**SAP domain-containing ribonucleoprotein (Sarnp) in Rattus norvegicus**

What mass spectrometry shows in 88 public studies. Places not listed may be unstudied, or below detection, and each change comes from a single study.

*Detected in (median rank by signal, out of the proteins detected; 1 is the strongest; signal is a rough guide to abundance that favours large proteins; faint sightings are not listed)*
- heart primordium — rank 330 of 7200 (1 study)
- spleen — rank 260 of 2600 (1 study)
- primitive heart tube — rank 450 of 7100 (1 study)
- cultured neuronal cells — rank 560 of 6300 (1 study)
- ependymal cells — rank 250 of 1100 (1 study)
- cerebellum molecular layer — rank 570 of 5100 (1 study)
- PC12 cells — rank 530 of 3600 (3 studies, 430 to 1200)
- INS-1E cells — rank 710 of 6300 (2 studies, 650 to 780)
- INS-1 cells — rank 650 of 5000 (1 study)
- testis — rank 580 of 3000 (4 studies, 500 to 650)
- cardiomyocytes — rank 670 of 4000 (3 studies, 590 to 1200)
- INS-1 832/13 cells — rank 610 of 3200 (1 study)
- bronchoalveolar lavage fluid — rank 370 of 1100 (1 study)
- cerebellar white matter — rank 870 of 4900 (1 study)
- glomerulus — rank 990 of 6200 (1 study)
- RCS cells — rank 750 of 3400 (1 study)
- bone marrow mesenchymal stromal cells — rank 1100 of 7300 (1 study)
- lung — rank 980 of 5100 (3 studies, 750 to 3800)
- retina — rank 380 of 690 (1 study)
- cortical neurons — rank 850 of 3300 (2 studies, 540 to 1200)
- heart — rank 990 of 4100 (10 studies, middle half 800 to 1700)
- thymus — rank 980 of 3800 (1 study)
- R28 cells — rank 1100 of 4200 (1 study)
- astrocytes — rank 1000 of 3700 (1 study)
- heart ventricle — rank 780 of 2100 (1 study)
- spermatids — rank 1100 of 4200 (1 study)
- spermatocytes — rank 1200 of 4300 (1 study)
- medial prefrontal cortex — rank 1200 of 4500 (1 study)
- atrial cardiomyocytes — rank 1200 of 4400 (1 study)
- nucleus accumbens — rank 1500 of 5900 (2 studies, 1300 to 1700)
- kidney tubules — rank 1500 of 5900 (1 study)
- oligodendrocyte precursor cells — rank 1300 of 3400 (1 study)
- kidney — rank 1400 of 4000 (6 studies, 1000 to 2300)
- submandibular gland — rank 1500 of 4700 (1 study)
- right atrium — rank 1700 of 5700 (1 study)
- trigeminal ganglion — rank 1600 of 4800 (1 study)
- Sertoli cells — rank 1500 of 4400 (1 study)
- C6 cells — rank 860 of 1300 (1 study)
- cerebral cortex — rank 1500 of 3900 (1 study)
- NR8383 macrophages — rank 880 of 1300 (1 study)
- liver — rank 1400 of 3300 (10 studies, middle half 1000 to 1800)
- cardiomyocyte-neuron co-culture — rank 1200 of 2500 (1 study)
- skeletal muscle — rank 1300 of 2600 (2 studies, 1100 to 1400)
- NR8383 cells — rank 1500 of 3700 (2 studies, 810 to 2200)
- spinal cord — rank 1900 of 5500 (4 studies, 1200 to 2800)
- colon — rank 1100 of 1800 (1 study)
- heart left ventricle — rank 1500 of 3300 (4 studies, 1300 to 1800)
- ovary — rank 1300 of 2400 (1 study)
- neurointermediate lobe of pituitary — rank 2400 of 7400 (2 studies, 2300 to 2600)
- left ventricle — rank 2100 of 5400 (1 study)
- visual cortex — rank 1300 of 1900 (1 study)
- medial amygdala — rank 2000 of 4500 (1 study)
- right ventricle — rank 2200 of 5300 (1 study)
- left atrium — rank 2300 of 5600 (1 study)
- brain — rank 1900 of 3300 (8 studies, middle half 1600 to 2100)
- lateral septum — rank 2100 of 3800 (1 study)
- cardiac fibroblasts — rank 1900 of 2800 (1 study)
- hippocampus — rank 2700 of 5600 (5 studies, 1700 to 3000)
- neocortex — rank 2200 of 3300 (1 study)
- frontal cortex — rank 3000 of 5800 (2 studies, 2900 to 3000)
- prostate — rank 2700 of 3900 (1 study)

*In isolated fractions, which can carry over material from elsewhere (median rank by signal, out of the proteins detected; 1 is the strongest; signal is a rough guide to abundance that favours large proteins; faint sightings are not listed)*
- forebrain, nucleus — rank 120 of 850 (1 study)
- INS-1E cells, nucleus — rank 490 of 9300 (1 study)
- INS-1E cells, membranes — rank 630 of 9300 (1 study)
- INS-1E cells, cytoplasm — rank 1400 of 6800 (1 study)

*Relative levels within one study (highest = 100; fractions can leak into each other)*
- spleen 100, testis 41, lung 28, liver 27, down to brain 10
- testis 100, lung 58, kidney 38, skeletal muscle 34
- testis 100, liver 51, brain 44, kidney 38
- fractions of INS-1E cells: nucleus 100, membranes 43, whole 33, cytoplasm 20

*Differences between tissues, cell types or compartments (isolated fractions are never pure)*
- femoral bone tissue of rats; defect callus with scaffold vs contralateral bone, diabetic rats, 21 days: 2x higher (n=4)
- Rattus norvegicus INS-1E cells; cytoplasm vs total lysate: 2.1x lower (n=3)
- Rattus norvegicus INS-1E cells; nucleus vs total lysate: 2.7x higher (n=3)
- Rattus norvegicus; liver vs brain: 2.4x higher (n=8, technical repeats)
- heart tissue of rats; right atrium vs right ventricle: 1.5x higher (n=3)
- Rattus norvegicus; testis vs liver, both fresh frozen: 3.9x higher (n=4)
- Rattus norvegicus; testis vs kidney: 2.6x higher (n=4)
- Rattus norvegicus; testis vs liver: 2x higher (n=3)